**HSP90AB1 (Heat shock protein 90 alpha family class B member 1) in Macaca mulatta [F7GST0]**

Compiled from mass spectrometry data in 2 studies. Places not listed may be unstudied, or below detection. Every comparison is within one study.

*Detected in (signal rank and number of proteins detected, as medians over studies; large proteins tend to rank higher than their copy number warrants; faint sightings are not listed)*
- adrenal gland  rank 24 of 7100 (1 study)
- thymus  rank 25 of 6800 (1 study)
- duodenum  rank 34 of 5900 (1 study)
- hypothalamus  rank 38 of 6100 (1 study)
- hippocampus  rank 39 of 5800 (1 study)
- pituitary gland  rank 44 of 7200 (1 study)
- supramarginal gyrus  rank 44 of 6200 (1 study)
- cecum  rank 46 of 6500 (1 study)
- spleen  rank 47 of 6400 (1 study)
- ovary  rank 39 of 4400 (1 study)
- fallopian tube  rank 48 of 6400 (1 study)
- superior temporal gyrus  rank 51 of 6000 (1 study)
- ileocecum  rank 52 of 5300 (1 study)
- lung  rank 57 of 6200 (1 study)
- frontal pole  rank 58 of 6000 (1 study)
- stomach  rank 63 of 6600 (1 study)
- uterus  rank 72 of 4800 (1 study)
- skin of back  rank 82 of 5300 (1 study)
- liver  rank 81 of 4900 (1 study)
- thyroid gland  rank 91 of 5000 (1 study)
- pancreas  rank 96 of 5300 (1 study)
- aortic arch  rank 99 of 4800 (1 study)
- carotid artery  rank 110 of 4500 (1 study)
- kidney  rank 130 of 5900 (1 study)
- facial skin  rank 120 of 3400 (1 study)
- femoral artery  rank 130 of 3500 (1 study)
- heart  rank 140 of 3300 (1 study)
- femoral vein  rank 180 of 3300 (1 study)
- skeletal muscle  rank 260 of 2000 (1 study)

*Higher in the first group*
- gestation day 110 vs day 85, in albumin-depleted amniotic fluid from pregnant rhesus macaques: 1.6× (n=7)